**mAcon2 Aconitate hydratase, mitochondrial in Drosophila melanogaster [Q8T4D6]**

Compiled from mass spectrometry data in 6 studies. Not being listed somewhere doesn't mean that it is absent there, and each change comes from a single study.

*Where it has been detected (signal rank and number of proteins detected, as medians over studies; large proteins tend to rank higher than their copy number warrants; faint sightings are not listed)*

- testis  no. 46 of 5700 (1 study)
- whole body  no. 450 of 4300 (2 studies, 62 to 840)
- prepupa  no. 950 of 6900 (1 study)

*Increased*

- dissected guts of adult female Drosophila melanogaster; P. entomophila infection (16 h) vs uninfected: 2× (n=5)

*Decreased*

- indirect flight muscles of adult Drosophila melanogaster; salm knockdown vs wild type: 3× (n=2)

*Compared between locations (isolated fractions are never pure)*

- Drosophila melanogaster; jump muscle vs flight muscle: 12× lower (n=2)